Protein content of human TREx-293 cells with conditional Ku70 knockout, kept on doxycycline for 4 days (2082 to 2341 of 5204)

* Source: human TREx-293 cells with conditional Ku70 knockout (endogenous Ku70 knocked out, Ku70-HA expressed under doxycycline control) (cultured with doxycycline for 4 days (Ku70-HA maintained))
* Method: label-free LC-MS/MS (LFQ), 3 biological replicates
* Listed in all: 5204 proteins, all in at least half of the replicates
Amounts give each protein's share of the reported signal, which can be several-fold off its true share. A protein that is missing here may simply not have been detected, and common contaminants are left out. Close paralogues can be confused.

| rank | symbol | protein | share (ppm) |
| --- | --- | --- | --- |
| 2082 | ZRANB2 | Zinc finger Ran-binding domain-containing protein 2 | 49 |
| 2083 | VPS25 | Vacuolar protein-sorting-associated protein 25 | 49 |
| 2084 | TARS2 | Threonine--tRNA ligase, mitochondrial | 49 |
| 2085 | DDX41 | Probable ATP-dependent RNA helicase DDX41 | 49 |
| 2086 | MBD3 | Methyl-CpG-binding domain protein 3 | 49 |
| 2087 | TPBG | Trophoblast glycoprotein | 49 |
| 2088 | GOLM1 | Golgi membrane protein 1 | 49 |
| 2089 | KRI1 | Protein KRI1 homolog | 49 |
| 2090 | ALG5 | Dolichyl-phosphate beta-glucosyltransferase | 48 |
| 2091 | PALS2 | Protein PALS2 | 48 |
| 2092 | KIF22 | Kinesin-like protein KIF22 | 48 |
| 2093 | HLCS | Biotin--protein ligase | 48 |
| 2094 | RPRD1A | Regulation of nuclear pre-mRNA domain-containing protein 1A | 48 |
| 2095 | PGP | Glycerol-3-phosphate phosphatase | 48 |
| 2096 | CLPTM1L | Lipid scramblase CLPTM1L | 48 |
| 2097 | ATP6V1D | V-type proton ATPase subunit D | 48 |
| 2098 | POLD2 | DNA polymerase delta subunit 2 | 48 |
| 2099 | ACSL4 | Long-chain-fatty-acid--CoA ligase 4 | 48 |
| 2100 | MICOS13 | MICOS complex subunit MIC13 | 48 |
| 2101 | ZC3H4 | Zinc finger CCCH domain-containing protein 4 | 48 |
| 2102 | UBE2A | Ubiquitin-conjugating enzyme E2 A | 48 |
| 2103 | GSTK1 | Glutathione S-transferase kappa 1 | 48 |
| 2104 | CLASP2 | CLIP-associating protein 2 | 48 |
| 2105 | UBE3C | Ubiquitin-protein ligase E3C | 48 |
| 2106 | KNOP1 | Lysine-rich nucleolar protein 1 | 48 |
| 2107 | REEP5 | Receptor expression-enhancing protein 5 | 48 |
| 2108 | APPL1 | DCC-interacting protein 13-alpha | 48 |
| 2109 | PPME1 | Protein phosphatase methylesterase 1 | 48 |
| 2110 | COMT | Catechol O-methyltransferase | 48 |
| 2111 | ANAPC1 | Anaphase-promoting complex subunit 1 | 48 |
| 2112 | ARL6IP5 | PRA1 family protein 3 | 48 |
| 2113 | FOXC1 | Forkhead box protein C1 | 48 |
| 2114 | IBA57 | Iron-sulfur cluster assembly factor IBA57, mitochondrial | 47 |
| 2115 | CYP51A1 | Lanosterol 14-alpha demethylase | 47 |
| 2116 | CHP1 | Calcineurin B homologous protein 1 | 47 |
| 2117 | PMM2 | Phosphomannomutase 2 | 47 |
| 2118 | UTP6 | U3 small nucleolar RNA-associated protein 6 homolog | 47 |
| 2119 | MORC3 | MORC family CW-type zinc finger protein 3 | 47 |
| 2120 | TACC3 | Transforming acidic coiled-coil-containing protein 3 | 47 |
| 2121 | OXSR1 | Serine/threonine-protein kinase OSR1 | 47 |
| 2122 | BCKDHA | 2-oxoisovalerate dehydrogenase subunit alpha, mitochondrial | 47 |
| 2123 | WTAP | Pre-mRNA-splicing regulator WTAP | 47 |
| 2124 | TRMT1L | tRNA (guanine(27)-N(2))-dimethyltransferase | 47 |
| 2125 | POGLUT3 | Protein O-glucosyltransferase 3 | 47 |
| 2126 | BRMS1L | Breast cancer metastasis-suppressor 1-like protein | 47 |
| 2127 | ZNRD2 | Protein ZNRD2 | 47 |
| 2128 | GATAD2A | Transcriptional repressor p66-alpha | 47 |
| 2129 | OSGEP | tRNA N6-adenosine threonylcarbamoyltransferase | 47 |
| 2130 | TMTC3 | Protein O-mannosyl-transferase TMTC3 | 47 |
| 2131 | STT3B | Dolichyl-diphosphooligosaccharide--protein glycosyltransferase subunit STT3B | 47 |
| 2132 | SAP30BP | SAP30-binding protein | 47 |
| 2133 | HEBP1 | Heme-binding protein 1 | 47 |
| 2134 | IWS1 | Protein IWS1 homolog | 47 |
| 2135 | FDXR | NADPH:adrenodoxin oxidoreductase, mitochondrial | 47 |
| 2136 | MRPL24 | Large ribosomal subunit protein uL24m | 47 |
| 2137 | TFIP11 | Tuftelin-interacting protein 11 | 47 |
| 2138 | TRAPPC3 | Trafficking protein particle complex subunit 3 | 47 |
| 2139 | MRPL15 | Large ribosomal subunit protein uL15m | 47 |
| 2140 | SCYL2 | SCY1-like protein 2 | 46 |
| 2141 | FECH | Ferrochelatase, mitochondrial | 46 |
| 2142 | TRMT1 | tRNA (guanine(26)-N(2))-dimethyltransferase | 46 |
| 2143 | PPWD1 | Peptidylprolyl isomerase domain and WD repeat-containing protein 1 | 46 |
| 2144 | NAA35 | N-alpha-acetyltransferase 35, NatC auxiliary subunit | 46 |
| 2145 | NDUFA10 | NADH dehydrogenase [ubiquinone] 1 alpha subcomplex subunit 10, mitochondrial | 46 |
| 2146 | STK4 | Serine/threonine-protein kinase 4 | 46 |
| 2147 | AASS | Alpha-aminoadipic semialdehyde synthase, mitochondrial | 46 |
| 2148 | HIBADH | 3-hydroxyisobutyrate dehydrogenase, mitochondrial | 46 |
| 2149 | IKBIP | Inhibitor of nuclear factor kappa-B kinase-interacting protein | 46 |
| 2150 | CNN2 | Calponin-2 | 46 |
| 2151 | RBM15 | RNA-binding protein 15 | 46 |
| 2152 | RPS29 | Small ribosomal subunit protein uS14 | 46 |
| 2153 | RAB4A | Ras-related protein Rab-4A | 46 |
| 2154 | SLC25A24 | Mitochondrial adenyl nucleotide antiporter SLC25A24 | 46 |
| 2155 | TASOR2 | Protein TASOR 2 | 46 |
| 2156 | TRMT61A | tRNA (adenine(58)-N(1))-methyltransferase catalytic subunit TRMT61A | 46 |
| 2157 | PICALM | Phosphatidylinositol-binding clathrin assembly protein | 46 |
| 2158 | RFC1 | Replication factor C subunit 1 | 46 |
| 2159 | ATP6AP2 | Renin receptor | 46 |
| 2160 | PLCH1 | 1-phosphatidylinositol 4,5-bisphosphate phosphodiesterase eta-1 | 46 |
| 2161 | SNX12 | Sorting nexin-12 | 46 |
| 2162 | RABL6 | Rab-like protein 6 | 46 |
| 2163 | NCDN | Neurochondrin | 46 |
| 2164 | INTS8 | Integrator complex subunit 8 | 45 |
| 2165 | ATAD3B | ATPase family AAA domain-containing protein 3B | 45 |
| 2166 | NDUFAF3 | NADH dehydrogenase [ubiquinone] 1 alpha subcomplex assembly factor 3 | 45 |
| 2167 | EIF2B3 | Translation initiation factor eIF2B subunit gamma | 45 |
| 2168 | DERA | Deoxyribose-phosphate aldolase | 45 |
| 2169 | ABI1 | Abl interactor 1 | 45 |
| 2170 | GALK1 | Galactokinase | 45 |
| 2171 | SPAG5 | Sperm-associated antigen 5 | 45 |
| 2172 | ACOT9 | Acyl-coenzyme A thioesterase 9, mitochondrial | 45 |
| 2173 | TMED7 | Transmembrane emp24 domain-containing protein 7 | 45 |
| 2174 | STRBP | Spermatid perinuclear RNA-binding protein | 45 |
| 2175 | PAPSS1 | Bifunctional 3'-phosphoadenosine 5'-phosphosulfate synthase 1 | 45 |
| 2176 | MRPL19 | Large ribosomal subunit protein bL19m | 45 |
| 2177 | LPP | Lipoma-preferred partner | 45 |
| 2178 | POFUT1 | GDP-fucose protein O-fucosyltransferase 1 | 45 |
| 2179 | SMARCB1 | SWI/SNF-related matrix-associated actin-dependent regulator of chromatin subfamily B member 1 | 45 |
| 2180 | POLR1A | DNA-directed RNA polymerase I subunit RPA1 | 45 |
| 2181 | CUL4A | Cullin-4A | 44 |
| 2182 | CNOT10 | CCR4-NOT transcription complex subunit 10 | 44 |
| 2183 | RSU1 | Ras suppressor protein 1 | 44 |
| 2184 | PIP4K2C | Phosphatidylinositol 5-phosphate 4-kinase type-2 gamma | 44 |
| 2185 | ATP1B1 | Sodium/potassium-transporting ATPase subunit beta-1 | 44 |
| 2186 | EXOSC9 | Exosome complex component RRP45 | 44 |
| 2187 | TMA16 | Translation machinery-associated protein 16 | 44 |
| 2188 | MARK3 | MAP/microtubule affinity-regulating kinase 3 | 44 |
| 2189 | DCTN3 | Dynactin subunit 3 | 44 |
| 2190 | GRPEL2 | GrpE protein homolog 2, mitochondrial | 44 |
| 2191 | RBBP9 | Serine hydrolase RBBP9 | 44 |
| 2192 | ILKAP | Integrin-linked kinase-associated serine/threonine phosphatase 2C | 44 |
| 2193 | WAPL | Wings apart-like protein homolog | 44 |
| 2194 | SPCS3 | Signal peptidase complex subunit 3 | 44 |
| 2195 | CDC42BPB | Serine/threonine-protein kinase MRCK beta | 44 |
| 2196 | NUDCD3 | NudC domain-containing protein 3 | 44 |
| 2197 | ORC3 | Origin recognition complex subunit 3 | 44 |
| 2198 | TRUB1 | Pseudouridylate synthase TRUB1 | 44 |
| 2199 | POLR1G | DNA-directed RNA polymerase I subunit RPA34 | 44 |
| 2200 | SNX9 | Sorting nexin-9 | 44 |
| 2201 | CISD1 | CDGSH iron-sulfur domain-containing protein 1 | 44 |
| 2202 | PAK1IP1 | p21-activated protein kinase-interacting protein 1 | 44 |
| 2203 | CELF2 | CUGBP Elav-like family member 2 | 44 |
| 2204 | SPCS1 | Signal peptidase complex subunit 1 | 44 |
| 2205 | BRI3BP | BRI3-binding protein | 44 |
| 2206 | COTL1 | Coactosin-like protein | 43 |
| 2207 | MRPL49 | Large ribosomal subunit protein mL49 | 43 |
| 2208 | SEC11A | Signal peptidase complex catalytic subunit SEC11A | 43 |
| 2209 | TTC4 | Tetratricopeptide repeat protein 4 | 43 |
| 2210 | LSM1 | U6 snRNA-associated Sm-like protein LSm1 | 43 |
| 2211 | EXOSC3 | Exosome complex component RRP40 | 43 |
| 2212 | MCAT | Malonyl-CoA-acyl carrier protein transacylase, mitochondrial | 43 |
| 2213 | RABEP1 | Rab GTPase-binding effector protein 1 | 43 |
| 2214 | POLR3C | DNA-directed RNA polymerase III subunit RPC3 | 43 |
| 2215 | NIPBL | Nipped-B-like protein | 43 |
| 2216 | DIP2B | Disco-interacting protein 2 homolog B | 43 |
| 2217 | LYPLA1 | Acyl-protein thioesterase 1 | 43 |
| 2218 | TMEM214 | Transmembrane protein 214 | 43 |
| 2219 | AAGAB | Alpha- and gamma-adaptin-binding protein p34 | 43 |
| 2220 | POLR2L | DNA-directed RNA polymerases I, II, and III subunit RPABC5 | 43 |
| 2221 | SEC24B | Protein transport protein Sec24B | 43 |
| 2222 | NDRG3 | Protein NDRG3 | 43 |
| 2223 | NT5C2 | Cytosolic purine 5'-nucleotidase | 43 |
| 2224 | ZMYM2 | Zinc finger MYM-type protein 2 | 42 |
| 2225 | CHAF1B | Chromatin assembly factor 1 subunit B | 42 |
| 2226 | SAFB2 | Scaffold attachment factor B2 | 42 |
| 2227 | DHX36 | ATP-dependent DNA/RNA helicase DHX36 | 42 |
| 2228 | EPHA2 | Ephrin type-A receptor 2 | 42 |
| 2229 | HEATR3 | HEAT repeat-containing protein 3 | 42 |
| 2230 | SNRPB2 | U2 small nuclear ribonucleoprotein B'' | 42 |
| 2231 | METTL13 | eEF1A lysine and N-terminal methyltransferase | 42 |
| 2232 | PRKRA | Interferon-inducible double-stranded RNA-dependent protein kinase activator A | 42 |
| 2233 | PEX14 | Peroxisomal membrane protein PEX14 | 42 |
| 2234 | MRPL50 | Large ribosomal subunit protein mL50 | 42 |
| 2235 | PCNT | Pericentrin | 42 |
| 2236 | NUP58 | Nucleoporin p58/p45 | 42 |
| 2237 | PITHD1 | PITH domain-containing protein 1 | 42 |
| 2238 | CHAF1A | Chromatin assembly factor 1 subunit A | 42 |
| 2239 | MRPL13 | Large ribosomal subunit protein uL13m | 42 |
| 2240 | SMARCD2 | SWI/SNF-related matrix-associated actin-dependent regulator of chromatin subfamily D member 2 | 42 |
| 2241 | IDI1 | Isopentenyl-diphosphate Delta-isomerase 1 | 42 |
| 2242 | PPP2R1B | Serine/threonine-protein phosphatase 2A 65 kDa regulatory subunit A beta isoform | 42 |
| 2243 | TMCO1 | Calcium load-activated calcium channel | 42 |
| 2244 | MAPK14 | Mitogen-activated protein kinase 14 | 42 |
| 2245 | BOD1L1 | Biorientation of chromosomes in cell division protein 1-like 1 | 42 |
| 2246 | NOL10 | Nucleolar protein 10 | 42 |
| 2247 | IGBP1 | Immunoglobulin-binding protein 1 | 42 |
| 2248 | BROX | BRO1 domain-containing protein BROX | 41 |
| 2249 | CZIB | CXXC motif containing zinc binding protein | 41 |
| 2250 | LSM12 | Protein LSM12 | 41 |
| 2251 | COMMD8 | COMM domain-containing protein 8 | 41 |
| 2252 | POP1 | Ribonucleases P/MRP protein subunit POP1 | 41 |
| 2253 | YTHDF1 | YTH domain-containing family protein 1 | 41 |
| 2254 | BCAT2 | Branched-chain-amino-acid aminotransferase, mitochondrial | 41 |
| 2255 | VWA8 | von Willebrand factor A domain-containing protein 8 | 41 |
| 2256 | ESF1 | ESF1 homolog | 41 |
| 2257 | ASCC1 | Activating signal cointegrator 1 complex subunit 1 | 41 |
| 2258 | DFFA | DNA fragmentation factor subunit alpha | 41 |
| 2259 | SLX9 | Ribosome biogenesis protein SLX9 homolog | 41 |
| 2260 | LYPLAL1 | Lysophospholipase-like protein 1 | 41 |
| 2261 | OCRL | Inositol polyphosphate 5-phosphatase OCRL | 41 |
| 2262 | MPDU1 | Mannose-P-dolichol utilization defect 1 protein | 41 |
| 2263 | SCRN1 | Secernin-1 | 41 |
| 2264 | MRPL3 | Large ribosomal subunit protein uL3m | 41 |
| 2265 | MAPK3 | Mitogen-activated protein kinase 3 | 41 |
| 2266 | GSPT2 | Eukaryotic peptide chain release factor GTP-binding subunit ERF3B | 41 |
| 2267 | FAHD1 | Oxaloacetate tautomerase FAHD1, mitochondrial | 41 |
| 2268 | UQCC2 | Ubiquinol-cytochrome c reductase complex assembly factor 2 | 41 |
| 2269 | PPIL3 | Peptidyl-prolyl cis-trans isomerase-like 3 | 41 |
| 2270 | CASP3 | Caspase-3 | 41 |
| 2271 | THOC6 | THO complex subunit 6 | 41 |
| 2272 | ZPR1 | Zinc finger protein ZPR1 | 41 |
| 2273 | CAST | Calpastatin | 41 |
| 2274 | QSOX2 | Sulfhydryl oxidase 2 | 41 |
| 2275 | ATL2 | Atlastin-2 | 41 |
| 2276 | SLFN11 | Schlafen family member 11 | 41 |
| 2277 | RAI14 | Ankycorbin | 41 |
| 2278 | IST1 | IST1 homolog | 40 |
| 2279 | NCAPG2 | Condensin-2 complex subunit G2 | 40 |
| 2280 | HTT | Huntingtin | 40 |
| 2281 | CMBL | Carboxymethylenebutenolidase homolog | 40 |
| 2282 | DDI2 | Protein DDI1 homolog 2 | 40 |
| 2283 | PSMG2 | Proteasome assembly chaperone 2 | 40 |
| 2284 | GBE1 | 1,4-alpha-glucan-branching enzyme | 40 |
| 2285 | FAM3C | Protein FAM3C | 40 |
| 2286 | ACAA1 | 3-ketoacyl-CoA thiolase, peroxisomal | 40 |
| 2287 | AP2S1 | AP-2 complex subunit sigma | 40 |
| 2288 | CARM1 | Histone-arginine methyltransferase CARM1 | 40 |
| 2289 | PHPT1 | 14 kDa phosphohistidine phosphatase | 40 |
| 2290 | FNDC3A | Fibronectin type-III domain-containing protein 3A | 40 |
| 2291 | ATRIP | ATR-interacting protein | 40 |
| 2292 | GLYR1 | Cytokine-like nuclear factor N-PAC | 40 |
| 2293 | MRPL44 | Large ribosomal subunit protein mL44 | 40 |
| 2294 | ITCH | E3 ubiquitin-protein ligase Itchy homolog | 40 |
| 2295 | SNX5 | Sorting nexin-5 | 40 |
| 2296 | GCSH | Glycine cleavage system H protein, mitochondrial | 40 |
| 2297 | SPCS2 | Signal peptidase complex subunit 2 | 39 |
| 2298 | ADISSP | Adipose-secreted signaling protein | 39 |
| 2299 | LAMC1 | Laminin subunit gamma-1 | 39 |
| 2300 | MRPL22 | Large ribosomal subunit protein uL22m | 39 |
| 2301 | DCUN1D1 | DCN1-like protein 1 | 39 |
| 2302 | WASHC2A/WASHC2C | WASH complex subunit 2A | 39 |
| 2303 | NDUFAF4 | NADH dehydrogenase [ubiquinone] 1 alpha subcomplex assembly factor 4 | 39 |
| 2304 | CTSB | Cathepsin B | 39 |
| 2305 | PRC1 | Protein regulator of cytokinesis 1 | 39 |
| 2306 | TBC1D13 | TBC1 domain family member 13 | 39 |
| 2307 | CYB5R1 | NADH-cytochrome b5 reductase 1 | 39 |
| 2308 | GNL1 | Guanine nucleotide-binding protein-like 1 | 39 |
| 2309 | PIK3R4 | Phosphoinositide 3-kinase regulatory subunit 4 | 39 |
| 2310 | NDUFS5 | NADH dehydrogenase [ubiquinone] iron-sulfur protein 5 | 39 |
| 2311 | NDUFB3 | NADH dehydrogenase [ubiquinone] 1 beta subcomplex subunit 3 | 39 |
| 2312 | RAP1GDS1 | Rap1 GTPase-GDP dissociation stimulator 1 | 39 |
| 2313 | SPRYD4 | SPRY domain-containing protein 4 | 39 |
| 2314 | SIGMAR1 | Sigma non-opioid intracellular receptor 1 | 39 |
| 2315 | COX15 | Heme A synthase COX15 | 39 |
| 2316 | TM9SF4 | Transmembrane 9 superfamily member 4 | 39 |
| 2317 | ARMC6 | Armadillo repeat-containing protein 6 | 39 |
| 2318 | NT5DC2 | 5'-nucleotidase domain-containing protein 2 | 39 |
| 2319 | RPL37A/RPL37AP8 | Large ribosomal subunit protein eL43 | 39 |
| 2320 | TUBGCP4 | Gamma-tubulin complex component 4 | 39 |
| 2321 | GCLC | Glutamate--cysteine ligase catalytic subunit | 39 |
| 2322 | MMUT | Methylmalonyl-CoA mutase, mitochondrial | 39 |
| 2323 | EXOSC1 | Exosome complex component CSL4 | 39 |
| 2324 | SAMD4B | Protein Smaug homolog 2 | 39 |
| 2325 | CUSTOS | Protein CUSTOS | 39 |
| 2326 | NDUFA13 | NADH dehydrogenase [ubiquinone] 1 alpha subcomplex subunit 13 | 39 |
| 2327 | MTX1 | Metaxin-1 | 39 |
| 2328 | YES1 | Tyrosine-protein kinase Yes | 39 |
| 2329 | NXN | Nucleoredoxin | 39 |
| 2330 | CDC42 | Cell division control protein 42 homolog | 39 |
| 2331 | DDX52 | Probable ATP-dependent RNA helicase DDX52 | 39 |
| 2332 | ROCK2 | Rho-associated protein kinase 2 | 39 |
| 2333 | COMMD3 | COMM domain-containing protein 3 | 39 |
| 2334 | ITPR3 | Inositol 1,4,5-trisphosphate-gated calcium channel ITPR3 | 38 |
| 2335 | GSTP1 | Glutathione S-transferase P | 38 |
| 2336 | MAN2B1 | Lysosomal alpha-mannosidase | 38 |
| 2337 | WDHD1 | WD repeat and HMG-box DNA-binding protein 1 | 38 |
| 2338 | ARID1A | AT-rich interactive domain-containing protein 1A | 38 |
| 2339 | LAMP2 | Lysosome-associated membrane glycoprotein 2 | 38 |
| 2340 | SLC25A17 | Peroxisomal membrane protein PMP34 | 38 |
| 2341 | UBE2G2 | Ubiquitin-conjugating enzyme E2 G2 | 38 |